Title: Polar metabolites in flag leaves of a stay-green bread wheat genotype under control temperature, day 7 (negative-mode LC-MS)

A stay-green bread wheat genotype, which delays leaf senescence after flowering, was grown fully irrigated at 24 °C day and 18 °C night. Flag leaves were sampled at the 7-day point of a heat-stress experiment. Polar extracts were analysed by reversed-phase LC-MS in negative ion mode.

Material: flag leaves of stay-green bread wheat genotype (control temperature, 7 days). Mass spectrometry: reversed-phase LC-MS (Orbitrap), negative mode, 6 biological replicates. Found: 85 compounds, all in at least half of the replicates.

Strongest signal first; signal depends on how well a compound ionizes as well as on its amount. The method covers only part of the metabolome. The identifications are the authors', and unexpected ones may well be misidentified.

Citric acid
Malic acid
Isocitric acid
Ascorbic acid
Aspartic acid
Glutamic acid
Disaccharide
Histidine
Glutathione
Serine
Asparagine
Glutamine
Malonic acid
Hexose
Pentose
Pyroglutamic acid
Allantoin
Arginine
2-Phosphoglyceric acid
Glucose or Fructose
Glyceric acid
Tryptophan
Methyl beta-D-galactoside
Tyrosine
Glucaric acid
Threonine or Homoserine
N-Acetylglutamic acid
ADP
Quinic acid
2-Oxoglutaric acid
Vanilloloside
Glucuronic acid or Glucuronolactone or Galacturonic acid
N-Acetylserine
Sarcosine or beta-Alanine
Inosine
Glycolic acid
Ferulic acid sulfate
4-Methyl-2-oxopentanoic acid
Valine
Shikimic acid
Taurine
Xanthurenic acid
Guanosine
Mannitol
2,5-Dihydroxybenzoic acid
Isoleucine
Tartaric acid
Adenine
4-Guanidinobutanoic acid
N-Acetylaspartic acid
Hydroquinone
NMN
Uric acid
Methionine
N-Acetylglycine
6-Hydroxycaproic acid
Oxaloacetic acid
4-Coumaric acid
6-Phosphogluconic acid
Uridine
Guanine
3-(4-Hydroxyphenyl)lactic acid
3-Hydroxyphenylacetic acid
Caffeic acid
Anthranilic acid
2-Hydroxyisobutyric acid
Cyclic ADP-ribose
N-Methylglutamic acid
Xanthine
Ferulic acid
Proline
3-(2-Hydroxyphenyl)propanoic acid
Picolinic acid
5-Hydroxytryptophan
DOPA
Cytidine
3-Methoxytyrosine
Dihydroorotic acid
Cystathionine
S-Adenosylhomocysteine
Pyridoxal
1-Methyladenosine
Kynurenic acid
LPE 16:0
Deoxyuridine

Gluconic, citric and malic acids head the list. The antioxidants ascorbic acid and glutathione rank among the more prominent compounds, alongside aspartic and glutamic acid.